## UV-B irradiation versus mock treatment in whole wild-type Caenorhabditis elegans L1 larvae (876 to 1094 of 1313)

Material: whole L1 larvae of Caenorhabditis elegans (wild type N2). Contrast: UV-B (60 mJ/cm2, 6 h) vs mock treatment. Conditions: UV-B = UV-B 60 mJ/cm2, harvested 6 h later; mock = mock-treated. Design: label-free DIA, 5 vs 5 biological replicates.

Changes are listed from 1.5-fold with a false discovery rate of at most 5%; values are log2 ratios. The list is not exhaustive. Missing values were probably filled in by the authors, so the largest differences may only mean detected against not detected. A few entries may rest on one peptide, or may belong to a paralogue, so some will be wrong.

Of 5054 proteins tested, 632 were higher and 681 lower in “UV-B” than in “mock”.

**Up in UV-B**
- CELE_F09B9.4 – Uncharacterized protein	+0.8, 5/5 agree
- sup-36 – SUPpressor	+0.8, 5/5 agree
- osm-10 – Major sperm protein	+0.8, 5/5 agree
- ari-1.1 – E3 ubiquitin-protein ligase ari-1.1	+0.8, 5/5 agree
- CELE_F40F8.5 – Expressed conserved protein	+0.8, 5/5 agree
- CELE_F13C5.2 – Bromo domain-containing protein	+0.8, 5/5 agree
- CELE_Y43C5A.2 – Fibrinogen C-terminal domain-containing protein	+0.8, 5/5 agree
- CELE_F32H5.3 – FMRF-Like Peptide	+0.8, 5/5 agree
- C18B12.4 – RING-type domain-containing protein	+0.8, 5/5 agree
- CELE_T10B10.3 – RUN domain-containing protein	+0.8, 5/5 agree
- grd-5 – GRounDhog (Hedgehog-like family)	+0.8, 5/5 agree
- CELE_R08E3.1 – EGF-like domain-containing protein	+0.8, 5/5 agree
- C42D4.2 – Carboxylesterase type B domain-containing protein	+0.8, 5/5 agree
- dab-1 – DAB (Drosophila disabled) homolog	+0.8, 5/5 agree
- ufd-3 – Ubiquitin fusion degradation protein 3 homolog	+0.8, 5/5 agree
- CELE_Y56A3A.19 – Acyl carrier protein	+0.8, 5/5 agree
- pap-1 – Poly-A Polymerase	+0.8, 5/5 agree
- spp-13 – SaPosin-like Protein family	+0.8, 5/5 agree
- C25A1.4 – RRM domain-containing protein	+0.8, 5/5 agree
- C07H6.2 – E3 ubiquitin-protein ligase PPP1R11	+0.8, 5/5 agree
- C07G3.15 – T20D4.11-like domain-containing protein	+0.8, 5/5 agree
- CELE_T20F5.7 – RING-type domain-containing protein	+0.8, 5/5 agree
- clec-61 – C-type LECtin	+0.8, 5/5 agree
- hmg-11 – HMG	+0.8, 5/5 agree
- C01B10.10 – Carboxylesterase type B domain-containing protein	+0.8, 5/5 agree
- CELE_F53B3.3 – CLASP_N domain-containing protein	+0.8, 5/5 agree
- CELE_Y46D2A.2 – CUB_2 domain-containing protein	+0.8, 5/5 agree
- CELE_T20B5.2 – Uncharacterized protein	+0.8, 5/5 agree
- grd-10 – GRounDhog (Hedgehog-like family)	+0.8, 5/5 agree
- CELE_Y73B6BL.27 – CS domain-containing protein	+0.8, 5/5 agree
- CELE_Y71F9AL.10 – E3 ubiquitin-protein ligase ZNRF1	+0.8, 5/5 agree
- CELE_F54D5.3 – NIM-2 protein	+0.8, 5/5 agree
- ttr-39 – TransThyretin-Related family domain	+0.7, 5/5 agree
- unc-96 – CRE-UNC-96 protein	+0.7, 5/5 agree
- B0457.2 – Glycine-rich protein	+0.7, 5/5 agree
- rbm-5 – RNA Binding Motif protein homolog	+0.7, 5/5 agree
- teg-1 – Tumorous Enhancer of Glp-1(Gf)	+0.7, 5/5 agree
- CELE_F39H2.3 – Aminomethyltransferase folate-binding domain-containing protein	+0.7, 5/5 agree
- tag-325 – WW domain-containing protein tag-325	+0.7, 5/5 agree
- CELE_Y53G8AR.9 – C3H1-type domain-containing protein	+0.7, 5/5 agree
- mvb-12 – MVB (Yeast MultiVesicular Body sorting factor) related	+0.7, 5/5 agree
- cyh-1 – CYclin H	+0.7, 5/5 agree
- hrpf-1 – HnRNP F homolog	+0.7, 5/5 agree
- CELE_R05A10.1 – Abnormal cell migration protein 18-like fibronectin type I domain-containing protein	+0.7, 5/5 agree
- CELE_Y97E10AR.6 – BSD domain-containing protein	+0.7, 5/5 agree
- C34D10.2 – C3H1-type domain-containing protein	+0.7, 5/5 agree
- cdd-2 – Cytidine deaminase	+0.7, 5/5 agree
- ttr-45 – TransThyretin-Related family domain	+0.7, 5/5 agree
- C15F1.1 – Uncharacterized protein	+0.7, 5/5 agree
- B0303.7 – Uncharacterized protein	+0.7, 5/5 agree
- hmg-1.1 – HMG box domain-containing protein	+0.7, 5/5 agree
- fbxa-219 – F-box A protein	+0.7, 4/5 agree
- CELE_Y69H2.3 – TIL domain-containing protein	+0.7, 5/5 agree
- CELE_T23E7.2 – Aggrecan core protein	+0.7, 5/5 agree
- CELE_ZK484.3 – Histone H1	+0.7, 5/5 agree
- CELE_F56D5.6 – Dentin sialophosphoprotein-like	+0.7, 5/5 agree
- B0336.3 – C3H1-type domain-containing protein	+0.7, 5/5 agree
- CELE_K10C3.4 – Transmembrane protein 98	+0.7, 5/5 agree
- CELE_D2005.6 – MARVEL domain-containing protein	+0.7, 5/5 agree
- CELE_ZK1128.7 – SHSP domain-containing protein	+0.7, 5/5 agree
- tnt-2 – TropoNin T	+0.7, 5/5 agree
- pps-1 – Bifunctional 3'-phosphoadenosine 5'-phosphosulfate synthase pps-1	+0.7, 5/5 agree
- CELE_ZK484.4 – Treslin STD domain-containing protein	+0.7, 5/5 agree
- bcl-11 – Mammalian BCL (B cell lymphoma) gene homologs	+0.7, 5/5 agree
- CELE_F52E4.5 – Fucose-specific lectin	+0.7, 5/5 agree
- phat-2 – PHAryngeal gland Toxin-related	+0.7, 4/5 agree
- C14B1.8 – FGFR1 oncogene partner 2 homolog	+0.7, 5/5 agree
- pqn-52 – Prion-like-(Q/N-rich)-domain-bearing protein	+0.7, 5/5 agree
- cup-14 – RUN domain-containing protein	+0.7, 5/5 agree
- mlp-1 – MLP/CRP family (Muscle LIM Protein/Cysteine-rich Protein)	+0.7, 5/5 agree
- CELE_T10E9.3 – DOMON domain-containing protein	+0.7, 5/5 agree
- npp-16 – Nuclear pore complex protein npp-16	+0.7, 5/5 agree
- CELE_F13H8.1 – Enhancer of polycomb-like protein	+0.7, 5/5 agree
- ifb-2 – Intermediate filament protein ifb-2	+0.7, 5/5 agree
- hoe-1 – Zinc phosphodiesterase ELAC protein 2 homolog	+0.7, 5/5 agree
- CELE_F09C8.1 – Triacylglycerol lipase	+0.7, 5/5 agree
- tnt-3 – TropoNin T	+0.7, 5/5 agree
- feh-1 – Mammalian FE65 Homolog	+0.7, 5/5 agree
- stn-2 – SynTrophiN	+0.7, 5/5 agree
- lin-54 – Protein lin-54	+0.7, 5/5 agree
- hsp-43 – Heat Shock Protein	+0.7, 5/5 agree
- C52A10.1 – Carboxylic ester hydrolase	+0.7, 5/5 agree
- CELE_F10E7.11 – ELM2 domain-containing protein	+0.7, 5/5 agree
- CELE_Y25C1A.8 – Zinc finger Ran-binding domain-containing protein 2	+0.7, 5/5 agree
- mec-5 – MEC-5	+0.7, 5/5 agree
- srr-4 – Serpentine Receptor, class R	+0.7, 5/5 agree
- C14B1.3 – F-box domain-containing protein	+0.7, 5/5 agree
- CELE_T28D6.3 – Cystatin domain-containing protein	+0.7, 5/5 agree
- CELE_Y34B4A.6 – DUF19 domain-containing protein	+0.7, 5/5 agree
- rnh-1.0 – ribonuclease H	+0.7, 5/5 agree
- npp-4 – Nuclear Pore complex Protein	+0.7, 5/5 agree
- ensa-1 – ENdoSulfine Alpha	+0.7, 5/5 agree
- clik-1 – CaLponIn-liKe proteins	+0.7, 5/5 agree
- rnp-4 – RNA-binding protein rnp-4	+0.7, 5/5 agree
- CELE_ZK973.9 – SS18 N-terminal domain-containing protein	+0.7, 5/5 agree
- rbpl-1 – Retinoblastoma Binding Protein Like	+0.7, 5/5 agree
- CELE_F29A7.4 – CB1 cannabinoid receptor-interacting protein 1	+0.7, 5/5 agree
- ajm-1 – Apical Junction Molecule	+0.7, 5/5 agree
- ran-5 – Associated with RAN (Nuclear import/export) function	+0.7, 5/5 agree
- CELE_K07C5.9 – Neuropeptide-Like Protein	+0.7, 5/5 agree
- npp-7 – Nuclear Pore complex Protein	+0.7, 5/5 agree
- lev-11 – Tropomyosin isoforms a/b/d/f	+0.7, 5/5 agree
- CELE_F59B1.2 – Secreted protein	+0.7, 5/5 agree
- C52E12.1 – RING-type E3 ubiquitin transferase	+0.7, 5/5 agree
- CELE_R05A10.2 – Secreted phosphoprotein 1	+0.7, 5/5 agree
- rnp-5 – RNP (RRM RNA binding domain) containing	+0.7, 5/5 agree
- CELE_F45E1.1 – KfrA_N domain-containing protein	+0.7, 5/5 agree
- cyld-1 – CYLinDromatosis (Human disease gene) homolog	+0.7, 5/5 agree
- CELE_Y102A11A.2 – Chromatin-remodeling ATPase INO80	+0.7, 4/5 agree
- CELE_T10H9.8 – EF-hand domain-containing protein	+0.7, 5/5 agree

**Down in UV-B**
- dhs-20 – DeHydrogenases, Short chain	-0.8, 5/5 agree
- C49A9.3 – Uncharacterized protein	-0.8, 5/5 agree
- gst-26 – Glutathione S-Transferase	-0.8, 5/5 agree
- CELE_Y39A1A.22 – Xenotropic and polytropic retrovirus receptor 1 homolog	-0.8, 5/5 agree
- cua-1 – CU (Copper) ATPase	-0.8, 5/5 agree
- CELE_T03F7.7 – CRAL-TRIO domain-containing protein	-0.8, 5/5 agree
- mrpl-17 – Mitochondrial Ribosomal Protein, Large	-0.8, 5/5 agree
- CELE_F35H10.6 – Spindle and kinetochore-associated protein 2	-0.8, 5/5 agree
- haf-9 – HAlF transporter (PGP related)	-0.8, 5/5 agree
- CELE_D1014.4 – t-SNARE coiled-coil homology domain-containing protein	-0.8, 5/5 agree
- clec-10 – C-type LECtin	-0.8, 5/5 agree
- CELE_ZC8.6 – Phosphatidylinositol 4-kinase type 2	-0.8, 5/5 agree
- C18E9.2 – Translocation protein SEC62	-0.8, 5/5 agree
- vps-15 – Related to yeast Vacuolar Protein Sorting factor	-0.8, 5/5 agree
- rhr-1 – RH (Rhesus) antigen Related	-0.8, 5/5 agree
- rsd-6 – Tudor domain-containing protein	-0.8, 5/5 agree
- timm-23 – Translocase, Inner Mitochondrial Membrane	-0.8, 5/5 agree
- C24H12.4 – RNA helicase	-0.8, 5/5 agree
- CELE_Y53F4B.14 – TPX2 domain-containing protein	-0.8, 5/5 agree
- unc-76 – UNC-76	-0.8, 5/5 agree
- CELE_Y54E10A.6 – B3/B4 tRNA-binding domain-containing protein	-0.8, 5/5 agree
- CELE_Y38F2AR.3 – Complex I assembly factor TIMMDC1, mitochondrial	-0.8, 5/5 agree
- rbm-28 – RNA Binding Motif protein homolog	-0.8, 5/5 agree
- CELE_Y82E9BR.16 – Major facilitator superfamily (MFS) profile domain-containing protein	-0.8, 5/5 agree
- rla-2 – Ribosomal protein, Large subunit, Acidic (P1)	-0.8, 5/5 agree
- egl-18 – Putative transcription factor egl-18	-0.8, 5/5 agree
- CELE_K09H11.1 – Acyl-CoA dehydrogenase family member 11	-0.8, 5/5 agree
- CELE_R07E3.1 – Pept_C1 domain-containing protein	-0.8, 5/5 agree
- CELE_Y92H12A.5 – tRNA (32-2'-O)-methyltransferase regulator THADA	-0.8, 5/5 agree
- CELE_F56B3.11 – Mitochondrial import inner membrane translocase subunit Tim21	-0.8, 5/5 agree
- bcs-1 – BCS1 (Mitochondrial chaperone) homolog	-0.8, 5/5 agree
- cnx-1 – Calnexin	-0.8, 5/5 agree
- CELE_R186.3 – ADP-ribosylation factor-related protein 1	-0.8, 5/5 agree
- rsd-2 – RSD-2 domain-containing protein	-0.8, 5/5 agree
- mrp-4 – Multidrug resistance-associated protein 1	-0.8, 5/5 agree
- gly-10 – Putative polypeptide N-acetylgalactosaminyltransferase 10	-0.8, 5/5 agree
- CELE_F53F4.11 – Ribosomal L1 domain-containing protein	-0.8, 5/5 agree
- CELE_Y40B1B.7 – Coiled-coil domain-containing protein 86	-0.8, 5/5 agree
- F28C1.3 – Protein phosphatase 1 regulatory subunit 37 homolog	-0.8, 5/5 agree
- atln-1 – ATLastiN (Endoplasmic reticulum GTPase) related	-0.8, 5/5 agree
- CELE_T14G8.3 – Hypoxia up-regulated protein 1	-0.8, 5/5 agree
- CELE_T19C4.1 – Secretory carrier membrane protein	-0.8, 4/5 agree
- abcf-2 – ABC transporter, class F	-0.8, 5/5 agree
- dus-2 – DihydroUridine Synthase two homolog	-0.8, 5/5 agree
- grd-13 – GRounDhog (Hedgehog-like family)	-0.8, 5/5 agree
- pho-4 – Intestinal acid PHOsphatase	-0.8, 5/5 agree
- C11D2.4 – Queuosine 5'-phosphate N-glycosylase/hydrolase	-0.8, 5/5 agree
- bed-2 – BED-type zinc finger putative transcription factor	-0.8, 5/5 agree
- C27F2.4 – Methyltransferase BUD23	-0.8, 5/5 agree
- CELE_T02B5.3 – Carboxylic ester hydrolase	-0.8, 5/5 agree
- CELE_K11E4.2 – SH2 domain-containing protein	-0.8, 5/5 agree
- suox-1 – SUlfite OXidase	-0.8, 5/5 agree
- mrpl-15 – Mitochondrial Ribosomal Protein, Large	-0.8, 5/5 agree
- C16A3.6 – Protein MAK16 homolog	-0.8, 5/5 agree
- skih-2 – SKI (Yeast SuperKIller) Helicase homolog	-0.8, 5/5 agree
- CELE_D1054.8 – DeHydrogenases, Short chain	-0.8, 5/5 agree
- acl-6 – Probable glycerol-3-phosphate acyltransferase, mitochondrial	-0.8, 5/5 agree
- CELE_R10H10.6 – riboflavin kinase	-0.8, 5/5 agree
- B0511.6 – RNA helicase	-0.8, 5/5 agree
- abtm-1 – ABC Transporter, Mitochondrial	-0.8, 5/5 agree
- CELE_T02G5.3 – EF-hand domain-containing protein	-0.8, 4/5 agree
- CELE_ZK1248.13 – Uncharacterized protein	-0.8, 5/5 agree
- dhs-24 – DeHydrogenases, Short chain	-0.8, 5/5 agree
- trap-1 – TRanslocon-Associated Protein	-0.8, 5/5 agree
- ech-7 – Enoyl-CoA Hydratase	-0.8, 5/5 agree
- ncl-1 – B-box type zinc finger protein ncl-1	-0.8, 5/5 agree
- mcm-4 – DNA replication licensing factor mcm-4	-0.8, 5/5 agree
- ttc-37 – TeTratriCopeptide repeat domain protein related	-0.8, 5/5 agree
- coq-1 – COenzyme Q (Ubiquinone) biosynthesis	-0.8, 5/5 agree
- mms-19 – Yeast MMS related	-0.7, 5/5 agree
- CELE_M04C9.1 – Pyroglutamyl-peptidase 1	-0.7, 5/5 agree
- CELE_F36A2.9 – SGNH_hydro domain-containing protein	-0.7, 5/5 agree
- pges-2 – ProstaGlandin E Synthase homolog	-0.7, 5/5 agree
- CELE_F32B5.7 – VWFD domain-containing protein	-0.7, 5/5 agree
- CELE_Y52B11A.10 – MI domain-containing protein	-0.7, 5/5 agree
- CELE_Y23H5B.6 – RNA helicase	-0.7, 5/5 agree
- CELE_Y67D8A.2 – Phosphorylase b kinase regulatory subunit	-0.7, 5/5 agree
- uggt-1 – UDP-Glucose Glycoprotein glucosylTransferase	-0.7, 5/5 agree
- hpo-12 – Mitochondrial thiamine pyrophosphate carrier	-0.7, 5/5 agree
- F25B5.3 – Putative cytosolic 5'-nucleotidase 3	-0.7, 5/5 agree
- herc-1 – HECT and RCC domain E3 ubiquitin ligase	-0.7, 5/5 agree
- sulp-8 – SULfate Permease family	-0.7, 5/5 agree
- CELE_F58A6.1 – Delta(3,5)-Delta(2,4)-dienoyl-CoA isomerase, mitochondrial	-0.7, 5/5 agree
- prx-3 – PeRoXisome assembly factor	-0.7, 5/5 agree
- erv-46 – Yeast ERV (ER to Golgi transport Vesicle protein) homolog	-0.7, 5/5 agree
- lron-7 – ELRR (Extracellular Leucine-Rich Repeat) ONly	-0.7, 5/5 agree
- CELE_T20D3.6 – HIG1 domain-containing protein	-0.7, 5/5 agree
- C07D10.5 – PAP-associated domain-containing protein	-0.7, 5/5 agree
- CELE_Y55F3AR.2 – Thioredoxin domain-containing protein	-0.7, 5/5 agree
- C48B6.10 – Small integral membrane protein 15	-0.7, 5/5 agree
- strl-1 – Steroidogenic acute regulatory-like protein 1	-0.7, 5/5 agree
- CELE_T05E7.3 – WASH complex subunit strumpellin	-0.7, 5/5 agree
- CELE_E01B7.2 – Uncharacterized protein	-0.7, 5/5 agree
- tre-1 – Trehalase	-0.7, 5/5 agree
- mel-46 – ATP-dependent RNA helicase	-0.7, 5/5 agree
- CELE_F23D12.3 – SCP domain-containing protein	-0.7, 5/5 agree
- CELE_Y17G7B.17 – Myeloid leukemia factor	-0.7, 5/5 agree
- CELE_F36A2.7 – Cytochrome c oxidase subunit 4	-0.7, 5/5 agree
- vbh-1 – Vasa-and Belle-like Helicase	-0.7, 5/5 agree
- mcm-7 – DNA helicase	-0.7, 5/5 agree
- cdr-6 – CaDmium Responsive	-0.7, 5/5 agree
- alh-11 – ALdehyde deHydrogenase	-0.7, 5/5 agree
- CELE_R07E4.3 – Cytochrome b-c1 complex subunit 8	-0.7, 5/5 agree
- epg-3 – Ectopic P granules protein 3	-0.7, 5/5 agree
- trap-4 – TRanslocon-Associated Protein	-0.7, 5/5 agree
- ugt-62 – UDP-glucuronosyltransferase	-0.7, 5/5 agree
- ubr-4 – UBR E3 ubiquitin ligase homolog	-0.7, 5/5 agree
- wars-1 – Tryptophanyl(W) Amino-acyl tRNA Synthetase	-0.7, 5/5 agree
- B0001.2 – Uncharacterized protein	-0.7, 5/5 agree